## Small molecules identified in liver of uninfected male C3H/HeJ mice by positive-mode LC-MS/MS

Liver was taken from uninfected, untreated male C3H/HeJ mice. They were the healthy reference group in a study of acute Trypanosoma cruzi infection, the cause of Chagas disease, that also tested carnitine and benznidazole treatment. Tissue was extracted with aqueous methanol and then dichloromethane–methanol, separated on a C8 column and analysed in positive ion mode. Compounds were named by matching fragment spectra to reference libraries.

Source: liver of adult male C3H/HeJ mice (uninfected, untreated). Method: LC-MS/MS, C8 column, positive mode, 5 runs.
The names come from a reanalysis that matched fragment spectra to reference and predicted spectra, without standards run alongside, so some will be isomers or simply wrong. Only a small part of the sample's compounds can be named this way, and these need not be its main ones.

| Name | Runs seen in |
| --- | --- |
| Ergothioneine | 5/5 |
| Glycerophosphocholine | 5/5 |
| Lumichrome | 5/5 |
| Choline | 4/5 |
| Riboflavin | 4/5 |
| S-Adenosylmethionine | 4/5 |
| Cholic acid | 3/5 |
| Histidine | 3/5 |
| Methionine | 3/5 |
| Phosphocholine | 3/5 |
| Kynurenine | 2/5 |
| Pantothenic acid | 2/5 |

Several of the identified compounds belong to choline and one-carbon metabolism: choline, phosphocholine, glycerophosphocholine, methionine and S-adenosylmethionine. Cholic acid fits the liver's role in making bile acids. Ergothioneine cannot be made by mammals and comes from the diet, while lumichrome is a breakdown product of riboflavin.